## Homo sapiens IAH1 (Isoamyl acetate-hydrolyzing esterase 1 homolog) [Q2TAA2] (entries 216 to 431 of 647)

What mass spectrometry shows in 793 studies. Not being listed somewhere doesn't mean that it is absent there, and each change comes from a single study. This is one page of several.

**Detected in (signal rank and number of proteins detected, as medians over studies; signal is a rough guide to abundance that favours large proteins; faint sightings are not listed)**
kidney | #1700 of 3200 (1 study)
lentoid bodies | #2800 of 8700 (1 study)
iPSC-derived neurons | #2600 of 7500 (4 studies, 2200 to 4500)
blastocyst | #2300 of 5800 (1 study)
SW480 cells | #2700 of 7900 (5 studies, 2000 to 3200)
trophectoderm-like cells | #2800 of 8600 (1 study)
type 2 skeletal muscle fibers | #1300 of 1900 (1 study)
BT40 cells | #2000 of 4600 (1 study)
coronary artery endothelial cells | #2100 of 4700 (3 studies, 2000 to 2600)
IMR-90 cells | #2600 of 7500 (1 study)
esophagus | #2300 of 5800 (3 studies, 910 to 3700)
adipose tissue mast cells | #1600 of 3000 (1 study)
PC-3 cells | #2500 of 6600 (8 studies, middle half 2000 to 2600)
A549 cells (Homo sapiens with Severe acute respiratory syndrome coronavirus 2) | #1900 of 4100 (4 studies, 1600 to 2900)
A549 cells (Homo sapiens with Simian adenovirus Y25 with Severe acute respiratory syndrome coronavirus 2) | #2400 of 6400 (1 study)
premotor cortex | #1800 of 3700 (1 study)
LP-1 cells | #2700 of 8100 (1 study)
DLD-1 cells | #2900 of 8900 (3 studies, 2400 to 4500)
COR-L24 cells | #2800 of 8500 (1 study)
Ishikawa cells | #1900 of 3900 (1 study)
cerebral organoids | #2400 of 6100 (3 studies, 2200 to 3200)
placenta barrier model | #2600 of 7000 (1 study)
colon goblet cells | #2500 of 6800 (1 study)
BT-474 cells | #2400 of 6100 (3 studies, 1200 to 3400)
Ewing sarcoma cells | #2600 of 7300 (1 study)
low-grade serous ovarian carcinoma cell lines | #2300 of 5500 (1 study)
mammary epithelial and breast cancer cell lines | #2000 of 4300 (1 study)
Jurkat cells | #2500 of 6700 (12 studies, middle half 1800 to 3000)
A549 cells (Homo sapiens with Influenza A virus) | #2600 of 7100 (4 studies, 1200 to 4000)
iPSC-derived retinal pigment epithelium | #2700 of 7600 (1 study)
OVCAR-8 cells | #2500 of 6300 (2 studies, 1900 to 3100)
sensorimotor cortex | #1800 of 3200 (1 study)
Ramos cells | #2300 of 5500 (4 studies, 1500 to 3300)
A549 cells | #2500 of 6300 (27 studies, middle half 1900 to 3100)
vertebra bone marrow | #2300 of 5400 (1 study)
HMEC-1 cells | #1800 of 3300 (1 study)
HFF-1 cells | #2200 of 4700 (4 studies, 1800 to 2500)
A549-ACE2 cells | #2400 of 5700 (1 study)
JJN-3 cells | #2900 of 8400 (1 study)
A-498 cells | #2300 of 5300 (2 studies, 2300 to 2400)
jejunal mucosa | #2500 of 6400 (1 study)
umbilical cord blood | #1500 of 2200 (1 study)
carotid atherosclerotic plaque | #1800 of 3000 (2 studies, 950 to 2600)
tear fluid | #1800 of 3100 (4 studies, 1200 to 1900)
hippocampus | #2100 of 4200 (3 studies, 2000 to 2300)
right atrial appendage | #2000 of 3900 (1 study)
GSC456 glioblastoma stem cells | #2700 of 7000 (1 study)
astrocytes (Homo sapiens with Severe acute respiratory syndrome coronavirus 2) | #2400 of 5600 (1 study)
pericytes (Homo sapiens with Severe acute respiratory syndrome coronavirus 2) | #2600 of 6500 (1 study)
platelets | #1900 of 3500 (3 studies, 1800 to 2600)
ARPE-19 cells | #2600 of 6600 (2 studies, 1400 to 3900)
A549-hACE2 cells | #2700 of 6700 (1 study)
colon submucosa/wall | #1800 of 3000 (1 study)
lung endothelial cells | #3000 of 8500 (1 study)
MOLT-4 cells | #2400 of 5600 (2 studies, 2000 to 2800)
astrocytes | #2400 of 5600 (1 study)
myoblasts (Homo sapiens with Zika virus) | #1900 of 3300 (1 study)
triple-negative breast cancer cells | #1600 of 2300 (1 study)
hepatocytes | #2100 of 4100 (5 studies, 1700 to 3400)
WI-38 cells | #1700 of 2500 (1 study)
cervical squamous cell carcinoma cells | #2600 of 6300 (1 study)
neutrophils | #1800 of 2900 (3 studies, 1100 to 2000)
pericytes (Homo sapiens with Human immunodeficiency virus 1 with Severe acute respiratory syndrome coronavirus 2) | #2700 of 6500 (1 study)
cortical organoids | #2300 of 4700 (2 studies, 1800 to 2700)
WaGa cells (Homo sapiens with Merkel cell polyomavirus) | #2100 of 4200 (1 study)
midbrain organoids | #2600 of 6300 (1 study)
astrocytes (Homo sapiens with Human immunodeficiency virus 1 with Severe acute respiratory syndrome coronavirus 2) | #2500 of 5600 (1 study)
peripheral blood leukocytes | #2100 of 4100 (1 study)
granulosa cells | #2300 of 4600 (3 studies, 2000 to 3000)
BT-549 cells | #2600 of 5900 (4 studies, 2000 to 4400)
cytotrophoblast progenitor cells | #1800 of 2900 (1 study)
myoblasts | #1900 of 3400 (1 study)
iPSC-derived myoblasts | #2500 of 5700 (1 study)
colon | #2200 of 4400 (5 studies, 1800 to 2900)
middle temporal gyrus | #1900 of 3200 (1 study)
jejunal enterocytes | #2600 of 6200 (1 study)
breast | #2700 of 6600 (2 studies, 2500 to 3000)
A549-hACE2 cells (Homo sapiens with Severe acute respiratory syndrome coronavirus 2) | #2800 of 6700 (1 study)
colon organoids | #2400 of 4800 (2 studies, 1200 to 3500)
occipital artery | #2200 of 4200 (1 study)
temporal artery | #2200 of 4200 (1 study)
PNT1A cells | #2500 of 5300 (1 study)
Ewing sarcoma xenograft tumors (Homo sapiens with Mus musculus) | #2600 of 5600 (1 study)
SW1990 cells | #2900 of 7000 (1 study)
adrenal gland | #2900 of 6900 (2 studies, 2800 to 2900)
RKO cells | #2800 of 6500 (4 studies, 67 to 3800)
circulating osteoprogenitor cells | #1800 of 2900 (1 study)
kidney endothelial cells | #3200 of 8500 (1 study)
iPSC-derived macrophages | #2900 of 7200 (2 studies, 2200 to 3600)
brain organoids (Homo sapiens with Oropouche virus) | #2500 of 5200 (1 study)
SK-BR-3 cells | #2000 of 3200 (1 study)
blood outgrowth endothelial cells | #3200 of 8300 (1 study)
aortic smooth muscle cells | #2600 of 5300 (1 study)
monocyte-derived macrophages | #2700 of 5700 (6 studies, 1900 to 4600)
blood | #2100 of 3400 (1 study)
aortic endothelial cells | #3300 of 8600 (1 study)
UPMM2 cells | #1900 of 3000 (1 study)
AsPC-1 cells | #2600 of 5300 (2 studies, 1600 to 3600)
hematopoietic stem cells | #2100 of 3500 (1 study)
CD8+ T cells | #1800 of 2600 (3 studies, 520 to 2000)
temporal cortex | #2600 of 5300 (1 study)
thymus | #2000 of 3100 (1 study)
nasal epithelium ALI culture (Homo sapiens with Severe acute respiratory syndrome coronavirus 2) | #2400 of 4300 (1 study)
liver endothelial cells | #3300 of 8400 (1 study)
cholangiocytes | #3100 of 7500 (1 study)
SEM cells | #3300 of 8100 (1 study)
nasal epithelium ALI culture | #2400 of 4300 (1 study)
jejunal enteroids | #3000 of 6700 (1 study)
entorhinal cortex | #2500 of 4800 (1 study)
HFFF2 cells | #3000 of 6700 (1 study)
SK-N-SH cells (Homo sapiens with West Nile virus) | #2100 of 3200 (1 study)
brain endothelial cells | #3400 of 8500 (1 study)
cancer cell lines | #3000 of 6600 (1 study)
Caki-2 cells | #2100 of 3300 (1 study)
LNCaP AI cells | #3000 of 6700 (1 study)
HEK293T cells | #3100 of 7000 (20 studies, middle half 2600 to 3700)
SK-MEL-2 cells | #3000 of 6600 (1 study)
CD34+ bone marrow cells | #2400 of 4100 (1 study)
HepG2 cells | #3200 of 7500 (12 studies, middle half 2900 to 4000)
TT cells | #3300 of 8100 (1 study)
pericytes | #3000 of 6500 (1 study)
enteroids | #2900 of 6300 (1 study)
DKFZ-BT40 cells | #2800 of 5600 (1 study)
tonsil | #2600 of 5000 (1 study)
fibroblasts (Homo sapiens with human cytomegalovirus) | #3000 of 6600 (1 study)
SW620 cells | #3000 of 6700 (4 studies, 1100 to 4400)
ACHN cells | #2200 of 3400 (1 study)
mesenchymal stem cells | #2800 of 5400 (2 studies, 2100 to 3400)
MDA-MB-231 cells | #2700 of 5100 (17 studies, middle half 2200 to 3300)
head and neck squamous cell carcinoma tumor | #3600 of 9200 (1 study)
adipose-derived stem cells | #2100 of 3100 (1 study)
HFF-1 cells (Homo sapiens with Human betaherpesvirus 5) | #2700 of 5100 (1 study)
U2OS cells | #3200 of 7400 (9 studies, middle half 3100 to 4000)
HUVEC | #3100 of 6500 (5 studies, 1800 to 3900)
fibroblasts | #2900 of 6000 (4 studies, 1400 to 4600)
neuroblastoma cells | #2300 of 3800 (1 study)
SK-N-SH cells | #2200 of 3300 (1 study)
WM239A cells | #3200 of 7200 (1 study)
iPSC-derived microglia | #3100 of 6700 (2 studies)
UPMM3 cells | #2200 of 3200 (1 study)
HEK293 cells | #3200 of 7100 (24 studies, middle half 2800 to 4200)
pancreatic stellate cells | #2500 of 4200 (1 study)
ovarian carcinoma | #2500 of 4400 (1 study)
cardiac endothelial cells | #3500 of 8400 (1 study)
OCI-Ly1 cells | #3400 of 7900 (1 study)
dermal lymphatic endothelial cells | #2600 of 4600 (1 study)
pancreatic duct-like organoids | #2800 of 5200 (2 studies, 1800 to 3700)
patient-derived tumoroids | #3100 of 6600 (1 study)
telencephalic organoids | #3000 of 5900 (1 study)
SK-N-BE(2) cells | #3100 of 6600 (2 studies, 2800 to 3400)
DKFZ-BT66 cells | #2900 of 5700 (1 study)
testis | #2900 of 5700 (1 study)
kidney tubular epithelial cells | #3700 of 9200 (1 study)
transplanted colon organoids | #2700 of 4700 (1 study)
GP2d cells | #3100 of 6200 (1 study)
A431/CCKBR cells | #2300 of 3500 (1 study)
NCI-H1568 cells | #3300 of 7200 (1 study)
SK-N-SH cells (Homo sapiens with Japanese encephalitis virus) | #2200 of 3200 (1 study)
endothelial cells | #2600 of 4300 (1 study)
teratoma | #2300 of 3400 (1 study)
N/TERT keratinocytes | #2700 of 4700 (1 study)
A375 cells | #3200 of 6700 (6 studies, 2100 to 5300)
THP-1 cells | #3100 of 6100 (10 studies, middle half 2600 to 3500)
NCI-H929 cells | #3600 of 8500 (1 study)
MAST109 cells | #3700 of 8700 (1 study)
HFFF-TERT fibroblasts (Homo sapiens with Human betaherpesvirus 5) | #3300 of 7000 (2 studies, 3000 to 3600)
MDA-MB-468 cells | #2500 of 4000 (3 studies, 1700 to 7100)
AC16 cells (Homo sapiens with Severe acute respiratory syndrome coronavirus 2) | #2600 of 4400 (1 study)
SKOV3-IP1 cells | #3200 of 6300 (1 study)
HT-1080 cells | #3600 of 8200 (3 studies, 3300 to 4800)
RS4;11 cells | #3100 of 5800 (1 study)
A431 cells | #3200 of 6200 (2 studies, 1500 to 4800)
brain microvascular endothelial cells | #2900 of 5100 (4 studies, 2600 to 5300)
U-87 MG cells | #3500 of 7400 (3 studies, 1700 to 4100)
NCI-H660 cells | #3900 of 9500 (1 study)
Panc 10.05 cells | #3000 of 5500 (1 study)
CaOV3 cells | #2900 of 5000 (1 study)
tumor-associated macrophages | #2800 of 4700 (2 studies, 1500 to 4000)
SK-HEP-1 cells | #2500 of 3600 (1 study)
SK-N-BE(2) cells (Homo sapiens with Human alphaherpesvirus 3) | #3000 of 5600 (1 study)
KG-1a cells | #3200 of 6000 (1 study)
tumor | #3200 of 6200 (1 study)
umbilical vein endothelial cells | #3100 of 5900 (3 studies, 1700 to 3600)
MDA-MB-415 cells | #2600 of 4000 (1 study)
THP-1 macrophages | #2900 of 4900 (7 studies, 1500 to 4100)
occipital cortex | #2500 of 3800 (1 study)
exocrine pancreas parenchyma | #3200 of 5900 (1 study)
soleus muscle | #2800 of 4700 (2 studies, 1900 to 3800)
OCI-AML3 cells | #2900 of 5100 (2 studies, 2800 to 3100)
HT-29 cells | #4000 of 9100 (3 studies, 3200 to 4200)
MV4-11 cells | #3400 of 6700 (5 studies, 2400 to 4200)
SUM159PT cells | #3200 of 6000 (4 studies, 2400 to 5000)
HFFF-TERT fibroblasts | #3500 of 6900 (2 studies, 3300 to 3700)
HPAC cells | #3300 of 6100 (1 study)
A549-ACE2 cells (Homo sapiens with Severe acute respiratory syndrome coronavirus 2) | #3300 of 6000 (2 studies, 2200 to 4400)
SCC13 cells | #2800 of 4400 (1 study)
RPTEC/TERT1 cells | #2700 of 4000 (1 study)
Caco-2 cells (Homo sapiens with Severe acute respiratory syndrome coronavirus 2) | #3400 of 6100 (2 studies, 2900 to 3800)
iPSC-derived neural cells | #3900 of 8300 (1 study)
valve interstitial cells | #3800 of 7600 (1 study)
skin-derived mast cells | #2800 of 4100 (1 study)
bone marrow mesenchymal stem cells | #3200 of 5500 (2 studies, 1800 to 4600)
iPSC-derived astrocytes | #3600 of 6900 (2 studies, 2400 to 4800)
Mast97 cells | #4100 of 8700 (1 study)
AGS cells | #3200 of 5300 (3 studies, 3000 to 3500)
SK-MEL-28 cells | #4600 of 11000 (1 study)
MD55A3 cells | #3800 of 7700 (1 study)
SKM-1 cells | #3400 of 6000 (1 study)
BT-20 cells | #3400 of 6000 (2 studies, 2100 to 4800)
HL-60 cells | #3400 of 5900 (1 study)
SK-OV-3 cells | #3100 of 4900 (2 studies, 3000 to 3100)
Calu-3 cells (Homo sapiens with Severe acute respiratory syndrome coronavirus 2) | #3800 of 7400 (4 studies, 2500 to 4300)
induced neurons | #3900 of 7600 (3 studies, 2600 to 5100)
Caco-2 cells | #3800 of 7100 (2 studies, 3700 to 3800)
KM12C cells | #3700 of 6800 (1 study)
EGI-1 cells | #3400 of 5800 (1 study)